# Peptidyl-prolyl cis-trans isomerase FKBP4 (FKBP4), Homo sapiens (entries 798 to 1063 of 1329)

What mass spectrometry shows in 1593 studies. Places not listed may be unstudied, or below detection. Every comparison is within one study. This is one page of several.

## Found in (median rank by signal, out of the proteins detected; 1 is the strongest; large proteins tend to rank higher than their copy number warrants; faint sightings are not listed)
• jejunal mucosa	rank 1700 of 6400 (1 study)
• lymph node	rank 960 of 2000 (1 study)
• monocytes	rank 1200 of 2900 (4 studies, 510 to 1500)
• pancreatic stroma	rank 970 of 2000 (1 study)
• blood	rank 1000 of 2200 (2 studies, 450 to 1600)
• heart left ventricle	rank 1800 of 6800 (2 studies, 910 to 2700)
• 1411H cells	rank 1000 of 2100 (1 study)
• macrophages	rank 1300 of 3600 (2 studies, 1000 to 1700)
• nasal mucosa	rank 1400 of 4000 (1 study)
• SCC-25 cells	rank 1300 of 3300 (1 study)
• meninges	rank 1200 of 2800 (2 studies, 610 to 1800)
• aortic valve	rank 1400 of 3800 (1 study)
• terminal ileum	rank 910 of 1500 (1 study)
• gingiva	rank 880 of 1400 (1 study)
• left atrial appendage	rank 1100 of 2200 (1 study)
• amniotic fluid cells	rank 1200 of 2700 (1 study)
• maternal-fetal contact region	rank 820 of 1200 (1 study)
• THP-1 cells (Homo sapiens with Mycobacterium marinum)	rank 1300 of 3100 (1 study)
• amnion	rank 1100 of 2100 (1 study)
• intermediate monocytes	rank 1500 of 4100 (1 study)
• myospheres	rank 1200 of 2500 (1 study)
• uterine fluid	rank 1200 of 2400 (1 study)
• placenta	rank 960 of 1600 (3 studies, 300 to 1300)
• craniopharyngioma	rank 1400 of 3600 (1 study)
• left ventricle	rank 1700 of 5000 (5 studies, 1400 to 2400)
• thyroid	rank 1100 of 2000 (2 studies, 820 to 1400)
• meningioma	rank 1100 of 2100 (1 study)
• skeletal muscle myotubes	rank 1400 of 3400 (2 studies, 1300 to 1600)
• HepaRG cells	rank 1200 of 2200 (3 studies, 1100 to 1200)
• circulating osteoprogenitor cells	rank 1300 of 2900 (1 study)
• adrenal medulla	rank 1200 of 2400 (1 study)
• jejunal enterocytes	rank 1900 of 6200 (1 study)
• rectal cancer	rank 1600 of 4000 (1 study)
• epidermal keratinocytes	rank 1300 of 2900 (3 studies, 640 to 1500)
• heart	rank 1500 of 3500 (4 studies, 1200 to 2400)
• carotid artery	rank 1200 of 2200 (1 study)
• temporal lobe	rank 1500 of 3800 (1 study)
• iris	rank 1300 of 2800 (1 study)
• melanoma tumor	rank 1300 of 2700 (1 study)
• subcutaneous adipose tissue	rank 1500 of 3600 (2 studies, 1100 to 2000)
• nasal secretions	rank 960 of 1400 (1 study)
• tumor-associated macrophages	rank 1800 of 4700 (2 studies, 850 to 2700)
• sputum	rank 1200 of 1900 (2 studies, 1100 to 1300)
• anus	rank 1400 of 2600 (1 study)
• blood neutrophils	rank 1900 of 4500 (3 studies, 1700 to 2000)
• left ventricle myocardium	rank 1500 of 2700 (1 study)
• seminal vesicle	rank 1200 of 1800 (1 study)
• lung microvascular endothelial cells	rank 1900 of 4600 (1 study)
• thrombus	rank 1400 of 2300 (1 study)
• pancreatic tumor stroma	rank 1300 of 1900 (1 study)
• visceral adipose tissue	rank 1300 of 2000 (2 studies, 930 to 1700)
• air-liquid interface bronchial epithelial cultures (Homo sapiens with Rhinovirus C)	rank 1300 of 1900 (1 study)
• temporal artery	rank 1900 of 4200 (1 study)
• sonicate fluid	rank 1500 of 2700 (1 study)
• N/TERT-1 keratinocytes	rank 2500 of 6900 (1 study)
• small airway	rank 1500 of 2600 (1 study)
• bile duct	rank 2000 of 4600 (1 study)
• brown adipocytes	rank 1700 of 3100 (1 study)
• myotubes	rank 1500 of 2500 (3 studies, 1400 to 1500)
• type 2 skeletal muscle fibers	rank 1300 of 1900 (1 study)
• right atrial appendage	rank 1900 of 3900 (1 study)
• myocardium	rank 1600 of 2800 (1 study)
• infrarenal aorta	rank 1500 of 2300 (1 study)
• fibroblastic foci	rank 1600 of 2700 (1 study)
• muscle-tendon tissue	rank 1800 of 3000 (1 study)
• ReN-derived astrocytes	rank 1600 of 2300 (1 study)
• skeletal muscle	rank 1800 of 3200 (7 studies, 1100 to 3000)
• interventricular septum	rank 2400 of 5400 (1 study)
• right ventricle myocardium	rank 1700 of 2600 (1 study)
• intestine	rank 1700 of 2600 (1 study)
• occipital artery	rank 2300 of 4200 (1 study)
• neutrophils	rank 1900 of 2900 (5 studies, 780 to 2400)
• platelets	rank 2400 of 3800 (2 studies, 2300 to 2600)
• intracellular in epithelial cells (Pseudomonas aeruginosa with Homo sapiens)	rank 2700 of 4200 (1 study)

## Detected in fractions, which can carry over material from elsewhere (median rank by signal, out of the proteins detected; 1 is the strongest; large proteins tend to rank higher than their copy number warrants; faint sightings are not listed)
• Expi293F cells, extracellular vesicles	rank 39 of 2900 (1 study)
• HCC4018 cells, culture medium	rank 36 of 1500 (1 study)
• fibroblasts, cytosol (Homo sapiens with Murine respirovirus)	rank 94 of 5900 (1 study)
• HEK293 cells, soluble fraction	rank 85 of 4300 (1 study)
• LS1034 cells, culture medium	rank 100 of 5700 (1 study)
• fibroblasts, cytosol	rank 100 of 6100 (1 study)
• MIA PaCa-2 cells, soluble fraction	rank 60 of 2000 (1 study)
• KG-1a cells, SMA-resistant membranes	rank 71 of 2700 (1 study)
• HEK293F cells, cytosol	rank 78 of 2900 (1 study)
• H1703 cells, culture medium	rank 50 of 1100 (1 study)
• HNSCC cell lines, culture medium	rank 83 of 3000 (1 study)
• naive pluripotent stem cells, chromatin	rank 120 of 5600 (1 study)
• K562 cells, NP-40-soluble fraction	rank 120 of 5400 (1 study)
• lung cancer cell lines, culture medium	rank 110 of 4100 (1 study)
• NCI-H2081 cells, culture medium	rank 65 of 1400 (1 study)
• HEK293 cells, culture medium	rank 76 of 1900 (2 studies, 70 to 83)
• HCT116 cells, culture medium	rank 88 of 2400 (2 studies, 67 to 110)
• LNCaP cells, extracellular vesicles	rank 120 of 3800 (1 study)
• MEG-01 cells, secretome	rank 94 of 2300 (1 study)
• LoVo cells, culture medium	rank 96 of 2100 (1 study)
• pancreatic cancer cell lines, cell surface	rank 130 of 3600 (1 study)
• HEK293F cells, cytoplasm	rank 160 of 5700 (1 study)
• OE21 cells, culture medium	rank 77 of 1200 (1 study)
• MIA PaCa-2 cells, culture medium	rank 110 of 2500 (3 studies, 80 to 130)
• HCT116 cells, cytoplasm	rank 130 of 3000 (2 studies, 96 to 160)
• Huh7 cells, culture medium	rank 89 of 1400 (1 study)
• MHCCLM3 cells, extracellular vesicles	rank 94 of 1500 (1 study)
• SUIT-2 cells, culture medium	rank 110 of 1900 (1 study)
• JEG-3 cells, extracellular vesicles (Homo sapiens with Zika virus)	rank 100 of 1600 (1 study)
• pancreatic ductal adenocarcinoma cells, secretome	rank 150 of 3100 (1 study)
• Huh7 cells, cytoplasm	rank 210 of 5700 (1 study)
• brain microvascular endothelial cells, culture medium	rank 120 of 1700 (1 study)
• U937 cells, culture medium	rank 130 of 2100 (1 study)
• colorectal cancer cell lines, culture medium	rank 180 of 4100 (1 study)
• HEK293 cells, cytosol	rank 130 of 2200 (2 studies, 39 to 230)
• MCF-7 cells, extracellular vesicles	rank 130 of 2100 (3 studies, 63 to 470)
• KM12L4a cells, culture medium	rank 150 of 2700 (1 study)
• JEG-3 cells, extracellular vesicles	rank 120 of 1600 (1 study)
• HPDE cells, culture medium	rank 140 of 2000 (1 study)
• NCI-H358 cells in decellularized lung scaffold, extracellular matrix extract (Homo sapiens with Rattus norvegicus)	rank 170 of 3000 (1 study)
• RKO cells, culture medium	rank 150 of 2200 (1 study)
• H1975 cells, culture medium	rank 110 of 1200 (1 study)
• SW480 cells, culture medium	rank 210 of 3700 (2 studies, 140 to 280)
• K562 cells, lysosomal insoluble fraction	rank 210 of 3600 (1 study)
• cancer-associated fibroblasts, culture medium	rank 230 of 4100 (1 study)
• MDA-MB-231 cells, culture medium	rank 190 of 2800 (2 studies, 120 to 260)
• C-33 A cells, cytoplasm	rank 180 of 2300 (1 study)
• MHCC97L cells, extracellular vesicles	rank 140 of 1500 (1 study)
• neuroblastoma tumoroids, culture medium	rank 140 of 1200 (1 study)
• breast cancer cell lines, culture medium	rank 150 of 1500 (1 study)
• seminal plasma, extracellular vesicles	rank 180 of 2200 (1 study)
• HS-5 cells, culture medium	rank 170 of 1900 (1 study)
• H522 cells, culture medium	rank 140 of 1300 (1 study)
• LAPC-4 cells, extracellular vesicles	rank 290 of 5600 (1 study)
• MDS-L cells, nucleus	rank 190 of 2400 (1 study)
• HEK293T cells, FUS droplets	rank 190 of 2400 (1 study)
• pancreatic cancer cell lines, culture medium	rank 220 of 2900 (2 studies, 130 to 300)
• HEK293T cells, microsomes	rank 320 of 6400 (1 study)
• Man-13 embryonic stem cells, culture medium	rank 190 of 2300 (1 study)
• fetal cortex cerebroids, cellular CHAPS-soluble fraction	rank 210 of 2700 (1 study)
• induced pluripotent stem cells, culture medium	rank 160 of 1600 (1 study)
• LoVo cells, extracellular vesicles	rank 180 of 2000 (1 study)
• HT-29 cells, culture medium	rank 190 of 2200 (1 study)
• A549 cells, culture medium	rank 220 of 2900 (2 studies, 210 to 230)
• iPSC-derived cortical neurons, insoluble fraction	rank 240 of 3200 (1 study)
• SW1573 cells, culture medium	rank 140 of 970 (1 study)
• HD-MB03 cells, nucleus	rank 220 of 2200 (1 study)
• brain, sarkosyl-insoluble fraction	rank 240 of 2500 (1 study)
• BEAS-2B cells, cytoplasm	rank 300 of 3800 (1 study)
• BLaER1 cells, chromatin	rank 340 of 4800 (1 study)
• MDA-MB-231 cells, sheddome supernatant	rank 220 of 2100 (1 study)
• pancreatic cancer cells, culture medium	rank 180 of 1300 (1 study)
• PC-3 cells, extracellular vesicles	rank 300 of 3600 (1 study)
• prostate cancer cells, culture medium	rank 310 of 3600 (2 studies, 160 to 460)
• HBEC34-KT cells, culture medium	rank 200 of 1400 (1 study)
• WI-26 fibroblasts, culture medium	rank 240 of 2000 (1 study)
• SW480 cells, extracellular vesicles	rank 230 of 1600 (2 studies, 210 to 240)
• pancreatic cancer cell lines, nucleus	rank 300 of 2800 (1 study)
• U2OS cells, mitochondria-enriched membranes	rank 360 of 3900 (1 study)
• angular gyrus, Sarkosyl-soluble fraction	rank 360 of 4000 (1 study)
• tumoroids, culture medium	rank 160 of 760 (1 study)
• pancreatic cancer stem cells, culture medium	rank 220 of 1400 (1 study)
• HEK293T cells, culture medium	rank 230 of 1600 (1 study)
• A431 cells, culture medium	rank 200 of 1100 (1 study)
• MDA-MB-231 cells, cytosol	rank 380 of 4200 (1 study)
• Jurkat cells, extracellular vesicles	rank 370 of 4100 (2 studies, 160 to 580)
• H2228 cells, culture medium	rank 210 of 1300 (1 study)
• kidney organoids, cellular fraction	rank 380 of 4100 (1 study)
• retina, lysis buffer extract	rank 400 of 4400 (1 study)
• H1299 cells, extracellular vesicles	rank 150 of 640 (1 study)
• MT-2 cells, culture medium (Homo sapiens with human T-lymphotropic virus 1)	rank 180 of 830 (1 study)
• apoptotic bodies, extracellular vesicles	rank 290 of 2200 (1 study)
• glioblastoma cells, culture medium	rank 300 of 2300 (2 studies, 240 to 350)
• MDA-MB-468 cells, culture medium	rank 300 of 2400 (1 study)
• HUVEC, culture medium	rank 350 of 3100 (1 study)
• iPSC-derived motor neurons, synaptosomes	rank 360 of 3300 (1 study)
• HaCaT cells, culture medium	rank 210 of 1100 (1 study)
• H1650 cells, culture medium	rank 170 of 730 (1 study)
• cerebral cortex, synaptoneurosomes	rank 470 of 5400 (1 study)
• Ewing sarcoma xenograft tumors, plasma membrane (Homo sapiens with Mus musculus)	rank 280 of 1800 (1 study)
• BxPC-3 cells, culture medium	rank 340 of 2600 (1 study)
• HEK293 cells, nucleoplasm	rank 410 of 3700 (2 studies, 370 to 440)
• HCT116 cells, extracellular vesicles	rank 290 of 1800 (1 study)
• COLO 205 cells, culture medium	rank 320 of 2200 (1 study)
• metastatic melanoma tissue, extracellular vesicles	rank 530 of 6000 (1 study)
• white matter, extracellular vesicles	rank 410 of 3500 (1 study)
• keratinocytes, culture medium	rank 280 of 1600 (1 study)
• HCT116 cells, nucleus	rank 380 of 2900 (2 studies, 260 to 490)
• 16HBE14o- cells, microvesicles	rank 430 of 3800 (1 study)
• brain microvascular endothelial cells, extracellular vesicles	rank 380 of 2900 (1 study)
• HT-29 cells, extracellular vesicles	rank 350 of 2300 (1 study)
• DiFi cells, extracellular nanoparticles	rank 270 of 1300 (1 study)
• Caco-2 cells, culture medium	rank 340 of 2100 (2 studies, 300 to 360)
• AMO-1 cells, cell surface	rank 400 of 2800 (2 studies, 130 to 670)
• MOLM-14 cells, extracellular vesicles	rank 410 of 2800 (1 study)
• PANC-1 cells, culture medium	rank 310 of 1600 (3 studies, 200 to 440)
• MCF7 cells, cytosol	rank 220 of 810 (1 study)
• spinal cord, synaptoneurosomes	rank 590 of 5500 (1 study)
• SU-DHL-5 cells, chromatin	rank 470 of 3400 (1 study)
• SiHa cells, cytoplasm	rank 380 of 2200 (1 study)
• H3255 cells, culture medium	rank 240 of 840 (1 study)
• HIPEC cells, extracellular vesicles (Homo sapiens with Human betaherpesvirus 5)	rank 400 of 2300 (1 study)
• kidney organoids, extracellular matrix	rank 510 of 3500 (1 study)
• iPSC-derived astrocytes, culture medium	rank 490 of 3100 (1 study)
• fibroblasts, nucleus (Homo sapiens with Murine respirovirus)	rank 710 of 6600 (1 study)
• brain, total lysate	rank 290 of 1100 (1 study)
• HEK293 cells, nucleus	rank 310 of 1200 (1 study)
• retina, RIPA buffer extract	rank 600 of 4600 (1 study)
• NB-EBC1 cells, plasma membrane	rank 630 of 5000 (1 study)
• U2OS cells, SDS-insoluble fraction	rank 280 of 1000 (1 study)
• vascular smooth muscle cells, extracellular vesicles	rank 560 of 3900 (1 study)
• fibroblasts, culture medium	rank 330 of 1300 (1 study)
• HCT116 cells, membranes	rank 570 of 3800 (1 study)
• K562 cells, lysosomes	rank 590 of 3700 (1 study)
• NGP cells, plasma membrane	rank 720 of 5500 (1 study)
• nasal epithelial cells, mucus	rank 620 of 4000 (1 study)
• bronchial epithelial cells, mucus	rank 620 of 4000 (1 study)
• IMR-90 cells, insoluble fraction	rank 840 of 7300 (1 study)
• HEK293T cells, extracellular vesicles	rank 480 of 2300 (4 studies, 230 to 530)
• fibroblasts, nucleus	rank 800 of 6600 (1 study)
• AC16 cells, extracellular vesicles	rank 450 of 2000 (1 study)
• MM.1S cells, cell surface	rank 550 of 2900 (1 study)
• NBL-S cells, plasma membrane	rank 710 of 4800 (1 study)
• THP-1 macrophages, culture medium	rank 360 of 1200 (1 study)
• 16HBE14o- cells, microvesicles (Homo sapiens with Mycobacteroides abscessus)	rank 700 of 4500 (1 study)
• fetal cortex cerebroids, soluble ECM fraction	rank 560 of 2800 (1 study)
• PLB-985 cells, extracellular vesicles	rank 410 of 1500 (1 study)
• retina, extracellular vesicles	rank 380 of 1300 (1 study)
• A549 cells, late endosomes (Homo sapiens with Influenza A virus)	rank 940 of 7200 (1 study)
• HEK293 cells, mitochondria	rank 650 of 3400 (3 studies, 460 to 1800)
• MDA-MB-231 cells, extracellular vesicles	rank 500 of 2100 (2 studies, 430 to 580)
• colorectal cancer organoids, culture medium	rank 680 of 3700 (1 study)
• NCI-H358 tumoroids, extracellular matrix extract	rank 560 of 2500 (1 study)
• U2OS cells, nucleus	rank 620 of 3100 (1 study)
• engineered vascular tissue, soluble extract	rank 1000 of 8100 (1 study)
• RL95-2 cells, extracellular vesicles	rank 430 of 1400 (1 study)
• neuroblastoma xenograft, plasma membrane	rank 740 of 4300 (1 study)
• PLB-985 cells, extracellular vesicles (Homo sapiens with Aspergillus fumigatus)	rank 440 of 1500 (1 study)
• hippocampus, lysis buffer extract	rank 740 of 4300 (1 study)
• SH-SY5Y cells, cell surface	rank 550 of 2300 (1 study)
• T47D cells, mitochondria	rank 520 of 2100 (1 study)
• myotubes, culture medium	rank 580 of 2500 (1 study)
• urine, extracellular vesicles	rank 480 of 1700 (1 study)
• U2OS cells, mitochondrial membranes	rank 710 of 3600 (1 study)
• HEK293 cells, exported nanoparticle-condensate complexes	rank 590 of 2500 (1 study)
• A549 cells, early endosomes (Homo sapiens with Influenza A virus)	rank 1000 of 7400 (1 study)
• BEAS-2B cells, nucleus	rank 720 of 3600 (1 study)
• HIPEC cells, extracellular vesicles	rank 580 of 2200 (1 study)
• virions (Human betaherpesvirus 5 with Homo sapiens)	rank 520 of 1800 (1 study)
• IMR-5 cells, plasma membrane	rank 840 of 4500 (1 study)
• HEK293F cells, sucrose cushion pellet	rank 570 of 2000 (1 study)
• NLF cells, plasma membrane	rank 840 of 4300 (1 study)
• engineered vascular tissue, ECM-enriched extract (guanidine)	rank 1100 of 7800 (1 study)
• HEK293F cells, microsomes	rank 780 of 3500 (1 study)
• HEK293 cells, polysome fractions 9-10	rank 710 of 2900 (1 study)
• MIA PaCa-2 cells, membranes	rank 630 of 2300 (1 study)
• pancreatic stellate cells, culture medium	rank 610 of 2100 (1 study)
• C91/PL cells, virions (Homo sapiens with Human T-lymphotropic virus 1)	rank 610 of 2100 (1 study)
• trophectoderm stem cells, extracellular vesicles	rank 640 of 2300 (1 study)
• induced pluripotent stem cells, mitochondria-enriched membranes	rank 800 of 3300 (1 study)
• MDA-MB-231 cells, membranes	rank 910 of 4300 (1 study)
• angular gyrus, sarkosyl-insoluble fraction	rank 1200 of 7500 (1 study)
• foreskin fibroblasts, cytoplasm	rank 1100 of 5900 (1 study)
• HEK293T cells, mitochondria	rank 760 of 2800 (1 study)
• L363 cells, cell surface	rank 790 of 3000 (1 study)
• fibroblasts, organelles (Homo sapiens with Murine respirovirus)	rank 1200 of 6700 (1 study)
• fetal cortex cerebroids, insoluble extracellular matrix fraction	rank 740 of 2500 (1 study)
• KBM-7 cells, chromatin	rank 840 of 3200 (1 study)
• KE-37 cells, centrosomes	rank 820 of 3000 (1 study)
• HEK293T cells, lysosomes	rank 810 of 2700 (1 study)
• hippocampus, RIPA buffer extract	rank 1000 of 4200 (1 study)
• brain white matter, myelin	rank 1100 of 4600 (1 study)